Title: Danio rerio Glycogen [starch] synthase (gys1)

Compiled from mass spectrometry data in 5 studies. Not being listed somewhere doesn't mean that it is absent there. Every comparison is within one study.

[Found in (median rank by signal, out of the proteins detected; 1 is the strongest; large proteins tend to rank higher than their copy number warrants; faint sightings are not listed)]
• larval trunk: no. 700 of 5700 (1 study)
• embryo: no. 580 of 3800 (1 study)
• ventricle: no. 860 of 5000 (1 study)
• heart: no. 720 of 1200 (1 study)
• sperm: no. 1600 of 4700 (1 study)
• atrium: no. 1800 of 5300 (1 study)